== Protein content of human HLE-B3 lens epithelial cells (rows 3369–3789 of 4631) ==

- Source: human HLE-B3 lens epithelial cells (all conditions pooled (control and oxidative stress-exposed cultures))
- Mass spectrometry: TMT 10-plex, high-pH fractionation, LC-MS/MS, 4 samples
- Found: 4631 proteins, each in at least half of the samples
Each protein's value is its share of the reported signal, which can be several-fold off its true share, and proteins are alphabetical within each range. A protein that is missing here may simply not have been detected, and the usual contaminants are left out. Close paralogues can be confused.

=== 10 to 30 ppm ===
ABHD14B (Putative protein-lysine deacylase ABHD14B); ACBD6 (Acyl-CoA-binding domain-containing protein 6); ACOT13 (Acyl-coenzyme A thioesterase 13); ACP6 (Lysophosphatidic acid phosphatase type 6); ADGB (Androglobin); ADGRL2 (Adhesion G protein-coupled receptor L2); ADPRS (ADP-ribosylhydrolase ARH3); AGO1/AGO3 (Protein argonaute-1); ANAPC1 (Anaphase-promoting complex subunit 1); ANAPC2 (Anaphase-promoting complex subunit 2); ANKRD13A (Ankyrin repeat domain-containing protein 13A); AP1S2 (AP-1 complex subunit sigma-2); AP3S1 (AP-3 complex subunit sigma-1); APOO (MICOS complex subunit MIC26); APOOL (MICOS complex subunit MIC27); APP (Amyloid-beta precursor protein); APPL2 (DCC-interacting protein 13-beta); ARHGEF10 (Rho guanine nucleotide exchange factor 10); ARHGEF40 (Rho guanine nucleotide exchange factor 40); ARL2 (ADP-ribosylation factor-like protein 2); ARL6IP5 (PRA1 family protein 3); ARMC8 (Armadillo repeat-containing protein 8).
ARPC5L (Actin-related protein 2/3 complex subunit 5-like protein); ATAD2B (ATPase family AAA domain-containing protein 2B); ATG3 (Ubiquitin-like-conjugating enzyme ATG3); ATP5MJ (ATP synthase F(0) complex subunit j, mitochondrial); ATP6AP2 (Renin receptor); B4GALT1 (Beta-1,4-galactosyltransferase 1); BABAM1 (BRISC and BRCA1-A complex member 1); BAP1 (Ubiquitin carboxyl-terminal hydrolase BAP1); BCL7A (B-cell CLL/lymphoma 7 protein family member A); BCS1L (Mitochondrial chaperone BCS1); BGN/DCN (Biglycan); BNIP2 (BCL2/adenovirus E1B 19 kDa protein-interacting protein 2); BRD1 (Bromodomain-containing protein 1); BRD8 (Bromodomain-containing protein 8); BRMS1L (Breast cancer metastasis-suppressor 1-like protein); BTAF1 (TATA-binding protein-associated factor 172); C11orf68 (UPF0696 protein C11orf68); C19orf47 (Uncharacterized protein C19orf47); CABIN1 (Calcineurin-binding protein cabin-1); CADM1 (Cell adhesion molecule 1); CALM3/CALM2/CALM1 (Calmodulin-3); CAMK1 (Calcium/calmodulin-dependent protein kinase type 1).
CAPN7 (Calpain-7); CASC3 (Protein CASC3); CBR3 (Carbonyl reductase [NADPH] 3); CCDC186 (Coiled-coil domain-containing protein 186); CD276 (CD276 antigen); CDC40 (Pre-mRNA-processing factor 17); CDCA2 (Cell division cycle-associated protein 2); CDH11 (Cadherin-11); CDK17 (Cyclin-dependent kinase 17); CDK6 (Cyclin-dependent kinase 6); CDK9 (Cyclin-dependent kinase 9); CENPC (Centromere protein C); CEP250 (Centrosome-associated protein CEP250); CEP41 (Centrosomal protein of 41 kDa); CEP43 (Centrosomal protein 43); CERS6/CERS5 (Ceramide synthase 6); CETN2 (Centrin-2); CHAF1B (Chromatin assembly factor 1 subunit B); CHEK2 (Serine/threonine-protein kinase Chk2); CIAO1 (Probable cytosolic iron-sulfur protein assembly protein CIAO1); CKS1B (Cyclin-dependent kinases regulatory subunit 1); CLSPN (Claspin).
CLSTN1 (Calsyntenin-1); CNOT11 (CCR4-NOT transcription complex subunit 11); CNOT7 (CCR4-NOT transcription complex subunit 7); CNOT8 (CCR4-NOT transcription complex subunit 8); COASY (Bifunctional coenzyme A synthase); COG6 (Conserved oligomeric Golgi complex subunit 6); COL6A2 (Collagen alpha-2(VI) chain); CORO7 (Coronin-7); CPEB4 (Cytoplasmic polyadenylation element-binding protein 4); CSNK1G3/CSNK1G1/CSNK1G2 (Casein kinase I isoform gamma-3); CTDSPL2 (CTD small phosphatase-like protein 2); CTH (Cystathionine gamma-lyase); CTHRC1 (Collagen triple helix repeat-containing protein 1); CXXC1 (CXXC-type zinc finger protein 1); CYB5B (Cytochrome b5 type B); CYP51A1 (Lanosterol 14-alpha demethylase); DCAF1 (DDB1- and CUL4-associated factor 1); DCAF6 (DDB1- and CUL4-associated factor 6); DCAF8 (DDB1- and CUL4-associated factor 8); DDX3Y (ATP-dependent RNA helicase DDX3Y); DHRS7 (Dehydrogenase/reductase SDR family member 7); DIMT1 (Dimethyladenosine transferase).
DIXDC1 (Dixin); DMD (Dystrophin); DNAJC21 (DnaJ homolog subfamily C member 21); DNAJC5 (DnaJ homolog subfamily C member 5); DNMBP (Dynamin-binding protein); DOCK6 (Dedicator of cytokinesis protein 6); DOCK9 (Dedicator of cytokinesis protein 9); DPP7 (Dipeptidyl peptidase 2); DTL (Denticleless protein homolog); ECT2 (Protein ECT2); EEF1E1 (Eukaryotic translation elongation factor 1 epsilon-1); EFNB1 (Ephrin-B1); EFNB2 (Ephrin-B2); EHBP1 (EH domain-binding protein 1); EIF4ENIF1 (Eukaryotic translation initiation factor 4E transporter); ENPP5 (Ectonucleotide pyrophosphatase/phosphodiesterase family member 5); EPB41 (Protein 4.1); ERCC2 (General transcription and DNA repair factor IIH helicase subunit XPD); ERGIC2 (Endoplasmic reticulum-Golgi intermediate compartment protein 2); ERH (Enhancer of rudimentary homolog); ESCO2 (N-acetyltransferase ESCO2); EXOSC3 (Exosome complex component RRP40).
EZH2 (Histone-lysine N-methyltransferase EZH2); FAH (Fumarylacetoacetase); FAHD1 (Oxaloacetate tautomerase FAHD1, mitochondrial); FAM210A (Protein FAM210A); FAM83G (Protein FAM83G); FAM98B (Protein FAM98B); FANCD2 (Fanconi anemia group D2 protein); FASTKD2 (FAST kinase domain-containing protein 2, mitochondrial); FHL1 (Four and a half LIM domains protein 1); FHL2 (Four and a half LIM domains protein 2); FKBP14 (Peptidyl-prolyl cis-trans isomerase FKBP14); GAA (Lysosomal alpha-glucosidase); GALNT10 (Polypeptide N-acetylgalactosaminyltransferase 10); GGA1 (ADP-ribosylation factor-binding protein GGA1); GGT7 (Glutathione hydrolase 7); GMDS (GDP-mannose 4,6 dehydratase); GPAA1 (GPI-anchor transamidase component GPAA1); GPAM (Glycerol-3-phosphate acyltransferase 1, mitochondrial); GPC4 (Glypican-4); GPN1 (GPN-loop GTPase 1); GPR107 (Protein GPR107); GTF2H3 (General transcription factor IIH subunit 3).
GXYLT1 (Glucoside xylosyltransferase 1); H1-3 (Histone H1.3); H6PD (GDH/6PGL endoplasmic bifunctional protein); HABP4 (Intracellular hyaluronan-binding protein 4); HAGH (Hydroxyacylglutathione hydrolase, mitochondrial); HAUS3 (HAUS augmin-like complex subunit 3); HAUS6 (HAUS augmin-like complex subunit 6); HCFC2 (Host cell factor 2); HDAC7 (Histone deacetylase 7); HIP1 (Huntingtin-interacting protein 1); HOMER3 (Homer protein homolog 3); HS2ST1 (Heparan sulfate 2-O-sulfotransferase 1); HTATSF1 (17S U2 SnRNP complex component HTATSF1); IFT74 (Intraflagellar transport protein 74 homolog); IMP3 (U3 small nucleolar ribonucleoprotein protein IMP3); INA (Alpha-internexin); INTS7 (Integrator complex subunit 7); IPO8 (Importin-8); JMJD6 (Bifunctional arginine demethylase and lysyl-hydroxylase JMJD6); JPH2 (Junctophilin-2); KANSL3 (KAT8 regulatory NSL complex subunit 3); KAT5 (Histone acetyltransferase KAT5).
KAT8 (Histone acetyltransferase KAT8); KDM3A (Lysine-specific demethylase 3A); KGD4 (Alpha-ketoglutarate dehydrogenase component 4); KIDINS220 (Kinase D-interacting substrate of 220 kDa); KIF22 (Kinesin-like protein KIF22); KNL1 (Outer kinetochore KNL1 complex subunit KNL1); KNTC1 (Kinetochore-associated protein 1); KRR1 (KRR1 small subunit processome component homolog); L2HGDH (L-2-hydroxyglutarate dehydrogenase, mitochondrial); LAMB2 (Laminin subunit beta-2); LAMB3 (Laminin subunit beta-3); LGALS8 (Galectin-8); LPCAT1 (Lysophosphatidylcholine acyltransferase 1); LRWD1 (Leucine-rich repeat and WD repeat-containing protein 1); MACO1 (Macoilin); MAEA (E3 ubiquitin-protein transferase MAEA); MAGT1 (Dolichyl-diphosphooligosaccharide--protein glycosyltransferase subunit MAGT1); MAK16 (Protein MAK16 homolog); MAN1B1 (Endoplasmic reticulum mannosyl-oligosaccharide 1,2-alpha-mannosidase); MAP1LC3B2/MAP1LC3B/MAP1LC3A (Microtubule-associated protein 1 light chain 3 beta 2); MAP3K20 (Mitogen-activated protein kinase kinase kinase 20); MAP4K5 (Mitogen-activated protein kinase kinase kinase kinase 5).
MAP7D3 (MAP7 domain-containing protein 3); MARF1 (Meiosis regulator and mRNA stability factor 1); MBD2 (Methyl-CpG-binding domain protein 2); ME3 (NADP-dependent malic enzyme, mitochondrial); MED13 (Mediator of RNA polymerase II transcription subunit 13); MED25 (Mediator of RNA polymerase II transcription subunit 25); MED4 (Mediator of RNA polymerase II transcription subunit 4); MEMO1 (Protein MEMO1); METTL2B/METTL2A (tRNA N(3)-cytidine methyltransferase METTL2B); MGLL (Monoglyceride lipase); MIS18BP1 (Mis18-binding protein 1); MMS19 (MMS19 nucleotide excision repair protein homolog); MOSPD2 (Motile sperm domain-containing protein 2); MRM3 (rRNA methyltransferase 3, mitochondrial); MRPL14 (Large ribosomal subunit protein uL14m); MRPL16 (Large ribosomal subunit protein uL16m); MRPL22 (Large ribosomal subunit protein uL22m); MRPL27 (Large ribosomal subunit protein bL27m); MRPL30 (Large ribosomal subunit protein uL30m); MRPL41 (Large ribosomal subunit protein mL41); MRPL48 (Large ribosomal subunit protein mL48); MRPS18B (Small ribosomal subunit protein mS40).
MRPS33 (Small ribosomal subunit protein mS33); MSL1 (Male-specific lethal 1 homolog); MTBP (Mdm2-binding protein); MTF2 (Metal-response element-binding transcription factor 2); MTFR1L (Mitochondrial fission regulator 1-like); MTMR1 (Phosphatidylinositol-3-phosphate phosphatase MTMR1); MTMR2 (Phosphatidylinositol-3,5-bisphosphate 3-phosphatase MTMR2); MTMR6 (Phosphatidylinositol-3,5-bisphosphate 3-phosphatase MTMR6); MTX2 (Metaxin-2); MYD88 (Myeloid differentiation primary response protein MyD88); NCAPD3 (Condensin-2 complex subunit D3); NCAPH2 (Condensin-2 complex subunit H2); NDUFS5 (NADH dehydrogenase [ubiquinone] iron-sulfur protein 5); NELFB (Negative elongation factor B); NEXN (Nexilin); NFIX (Nuclear factor 1 X-type); NLE1 (Notchless protein homolog 1); NOL10 (Nucleolar protein 10); NRBP1 (Nuclear receptor-binding protein); NRP2 (Neuropilin-2); NSL1 (Kinetochore-associated protein NSL1 homolog); NSMCE2 (E3 SUMO-protein ligase NSE2).
NSMCE3 (Non-structural maintenance of chromosomes element 3 homolog); NUBP2 (Cytosolic Fe-S cluster assembly factor NUBP2); NUCB2 (Nucleobindin-2); NUDT15 (Nucleotide triphosphate diphosphatase NUDT15); NUFIP1 (FMR1-interacting protein NUFIP1); OAS3 (2'-5'-oligoadenylate synthase 3); ODR4 (Protein odr-4 homolog); OGDHL (2-oxoglutarate dehydrogenase-like, mitochondrial); OGFR (Opioid growth factor receptor); P4HA3 (Prolyl 4-hydroxylase subunit alpha-3); PALS1 (Protein PALS1); PAM (Peptidyl-glycine alpha-amidating monooxygenase); PARD3 (Partitioning defective 3 homolog); PCMT1 (Protein-L-isoaspartate(D-aspartate) O-methyltransferase); PCYOX1L (Prenylcysteine oxidase 1-like); PDK3 ([Pyruvate dehydrogenase (acetyl-transferring)] kinase isozyme 3, mitochondrial); PDLIM3 (PDZ and LIM domain protein 3); PEA15 (Astrocytic phosphoprotein PEA-15); PES1 (Pescadillo homolog); PHF23 (PHD finger protein 23); PHIP (PH-interacting protein); PHLDA1 (Pleckstrin homology-like domain family A member 1).
PIP4P2/PIP4P1 (Type 2 phosphatidylinositol 4,5-bisphosphate 4-phosphatase); PLAU (Urokinase-type plasminogen activator); PLAUR (Urokinase plasminogen activator surface receptor); PLD3 (5'-3' exonuclease PLD3); PLEKHA2 (Pleckstrin homology domain-containing family A member 2); PLIN2 (Perilipin-2); PLK1 (Serine/threonine-protein kinase PLK1); POLE (DNA polymerase epsilon catalytic subunit A); POLE2 (DNA polymerase epsilon subunit 2); POLR3D (DNA-directed RNA polymerase III subunit RPC4); PPIL2 (RING-type E3 ubiquitin-protein ligase PPIL2); PPP1R21 (Protein phosphatase 1 regulatory subunit 21); PPP2R2D/PPP2R2B (Serine/threonine-protein phosphatase 2A 55 kDa regulatory subunit B delta isoform); PPP2R5E (Serine/threonine-protein phosphatase 2A 56 kDa regulatory subunit epsilon isoform); PPP4C (Serine/threonine-protein phosphatase 4 catalytic subunit); PPP4R1 (Serine/threonine-protein phosphatase 4 regulatory subunit 1); PRAF2 (PRA1 family protein 2); PRCC (Proline-rich protein PRCC); PRCP (Lysosomal Pro-X carboxypeptidase); PRKAB1 (5'-AMP-activated protein kinase subunit beta-1); PRMT3 (Protein arginine N-methyltransferase 3); PROCR (Endothelial protein C receptor).
PRTFDC1 (Phosphoribosyltransferase domain-containing protein 1); PRUNE1 (Exopolyphosphatase PRUNE1); PSAP (Prosaposin); PSMG1 (Proteasome assembly chaperone 1); PSMG3 (Proteasome assembly chaperone 3); PSPH (Phosphoserine phosphatase); PTPN9 (Tyrosine-protein phosphatase non-receptor type 9); PTPRF (Receptor-type tyrosine-protein phosphatase F); PTPRK (Receptor-type tyrosine-protein phosphatase kappa); QSOX2 (Sulfhydryl oxidase 2); RAB33B (Ras-related protein Rab-33B); RAB3B (Ras-related protein Rab-3B); RABEP2 (Rab GTPase-binding effector protein 2); RAD23B (UV excision repair protein RAD23 homolog B); RAP2C (Ras-related protein Rap-2c); RASA1 (Ras GTPase-activating protein 1); RBPJ (Recombining binding protein suppressor of hairless); RCL1 (RNA 3'-terminal phosphate cyclase-like protein); RCN2 (Reticulocalbin-2); RCOR1 (REST corepressor 1); RECK (Reversion-inducing cysteine-rich protein with Kazal motifs); RELCH (RAB11-binding protein RELCH).
REPS1 (RalBP1-associated Eps domain-containing protein 1); RFXAP (Regulatory factor X-associated protein); RGPD3/RGPD4 (RanBP2-like and GRIP domain-containing protein 3); RGS10 (Regulator of G-protein signaling 10); RHBDF2 (Inactive rhomboid protein 2); RHOT1 (Mitochondrial Rho GTPase 1); RIGI (Antiviral innate immune response receptor RIG-I); RMND1 (Required for meiotic nuclear division protein 1 homolog); RNF114 (E3 ubiquitin-protein ligase RNF114); ROBO1 (Roundabout homolog 1); RP2 (Protein XRP2); RPF1 (Ribosome production factor 1); RPL22L1 (Ribosomal protein eL22-like); RPS21 (Small ribosomal subunit protein eS21); RSBN1L (Lysine-specific demethylase RSBN1L); RTN3 (Reticulon-3); RWDD4 (RWD domain-containing protein 4); SAAL1 (Protein SAAL1); SAR1B (Small COPII coat GTPase SAR1B); SDC2 (Syndecan-2); SENP1 (Sentrin-specific protease 1); SEPTIN8 (Septin-8).
SERPINB9 (Serpin B9); SETD1A (Histone-lysine N-methyltransferase SETD1A); SETDB1 (Histone-lysine N-methyltransferase SETDB1); SFXN5 (Sideroflexin-5); SGF29 (SAGA-associated factor 29); SGPP1 (Sphingosine-1-phosphate phosphatase 1); SHTN1 (Shootin-1); SIDT2 (SID1 transmembrane family member 2); SIN3B (Paired amphipathic helix protein Sin3b); SIPA1 (Signal-induced proliferation-associated protein 1); SLC30A1 (Proton-coupled zinc antiporter SLC30A1); SLC38A10 (Solute carrier family 38 member 10); SLC38A2 (Sodium-coupled neutral amino acid symporter 2); SLC39A6 (Zinc transporter ZIP6); SLC7A1 (High affinity cationic amino acid transporter 1); SLC9A1 (Sodium/hydrogen exchanger 1); SLU7 (Pre-mRNA-splicing factor SLU7); SLX9 (Ribosome biogenesis protein SLX9 homolog); SMARCD1 (SWI/SNF-related matrix-associated actin-dependent regulator of chromatin subfamily D member 1); SMG1 (Serine/threonine-protein kinase SMG1); SMG9 (Nonsense-mediated mRNA decay factor SMG9); SNIP1 (Smad nuclear-interacting protein 1).
SNRPG/SNRPGP15 (Small nuclear ribonucleoprotein G); SNTB1 (Beta-1-syntrophin); SNX27 (Sorting nexin-27); SP100 (Nuclear autoantigen Sp-100); SPOUT1 (28S rRNA (uridine-N(3))-methyltransferase); SRSF10/SRSF12 (Serine/arginine-rich splicing factor 10); STAMBP (STAM-binding protein); STK24 (Serine/threonine-protein kinase 24); STX18 (Syntaxin-18); STX2 (Syntaxin-2); STX3 (Syntaxin-3); SUPT20H (Transcription factor SPT20 homolog); SV2A (Synaptic vesicle glycoprotein 2A); TAB1 (TGF-beta-activated kinase 1 and MAP3K7-binding protein 1); TACO1 (Translational activator of cytochrome c oxidase 1); TADA1 (Transcriptional adapter 1); TAF1/TAF1L (Transcription initiation factor TFIID subunit 1); TAF12 (Transcription initiation factor TFIID subunit 12); TAF2 (Transcription initiation factor TFIID subunit 2); TAF6L (TAF6-like RNA polymerase II p300/CBP-associated factor-associated factor 65 kDa subunit 6L); TAOK2 (Serine/threonine-protein kinase TAO2); TAPBP (Tapasin).
TASOR (Protein TASOR); TBC1D10A (TBC1 domain family member 10A); TBC1D10B (TBC1 domain family member 10B); TBC1D2B (TBC1 domain family member 2B); TBP/TBPL2 (TATA-box-binding protein); TCEAL4 (Transcription elongation factor A protein-like 4); TDRD3 (Tudor domain-containing protein 3); TENM3 (Teneurin-3); TEX30 (Testis-expressed protein 30); TFCP2 (Alpha-globin transcription factor CP2); TFDP1/TFDP2 (Transcription factor Dp-1); TGFB2 (Transforming growth factor beta-2 proprotein); TGFBRAP1 (Transforming growth factor-beta receptor-associated protein 1); THEM6 (Protein THEM6); THOC6 (THO complex subunit 6); TIA1 (Cytotoxic granule associated RNA binding protein TIA1); TIGAR (Fructose-2,6-bisphosphatase TIGAR); TIMMDC1 (Complex I assembly factor TIMMDC1, mitochondrial); TLK1 (Serine/threonine-protein kinase tousled-like 1); TMEM11 (Transmembrane protein 11, mitochondrial); TMEM131 (Transmembrane protein 131); TMEM230 (Transmembrane protein 230).
TMEM87A (Transmembrane protein 87A); TNPO2 (Transportin-2); TNRC6B (Trinucleotide repeat-containing gene 6B protein); TOE1 (Target of EGR1 protein 1); TOR3A (Torsin-3A); TPP1 (Tripeptidyl-peptidase 1); TPST1 (Protein-tyrosine sulfotransferase 1); TRAF2 (TNF receptor-associated factor 2); TRAPPC2L (Trafficking protein particle complex subunit 2-like protein); TRAPPC8 (Trafficking protein particle complex subunit 8); TRIM21 (E3 ubiquitin-protein ligase TRIM21); TRIM32 (E3 ubiquitin-protein ligase TRIM32); TRMT61A (tRNA (adenine(58)-N(1))-methyltransferase catalytic subunit TRMT61A); TST (Thiosulfate sulfurtransferase); TTC13 (Tetratricopeptide repeat protein 13); TUFT1 (Tuftelin); TYK2 (Non-receptor tyrosine-protein kinase TYK2); UBXN7 (UBX domain-containing protein 7); UNK (RING finger protein unkempt homolog); UQCC1 (Ubiquinol-cytochrome c reductase complex assembly factor 1); UQCR10 (Cytochrome b-c1 complex subunit 9); USP28 (Ubiquitin carboxyl-terminal hydrolase 28).
USP4 (Ubiquitin carboxyl-terminal hydrolase 4); USP48 (Ubiquitin carboxyl-terminal hydrolase 48); VANGL1 (Vang-like protein 1); VPS26B (Vacuolar protein sorting-associated protein 26B); VPS28 (Vacuolar protein sorting-associated protein 28 homolog); WDFY3 (WD repeat and FYVE domain-containing protein 3); WDR37 (WD repeat-containing protein 37); WFS1 (Wolframin); WLS (Protein wntless homolog); XXYLT1 (Xyloside xylosyltransferase 1); YEATS2 (YEATS domain-containing protein 2); YTHDC2 (3'-5' RNA helicase YTHDC2); ZDHHC13 (Palmitoyltransferase ZDHHC13); ZDHHC17 (Palmitoyltransferase ZDHHC17); ZDHHC3 (Palmitoyltransferase ZDHHC3); ZDHHC6 (Palmitoyltransferase ZDHHC6); ZFAND6 (AN1-type zinc finger protein 6); ZFYVE1 (Zinc finger FYVE domain-containing protein 1); ZNF22 (Zinc finger protein 22); ZNF318 (Zinc finger protein 318); ZNF622 (Cytoplasmic 60S subunit biogenesis factor ZNF622); ZNF629 (Zinc finger protein 629).
ZNF771 (Zinc finger protein 771); ZNFX1 (NFX1-type zinc finger-containing protein 1); ZNG1A/ZNG1B/ZNG1E/… (Zinc-regulated GTPase metalloprotein activator 1A).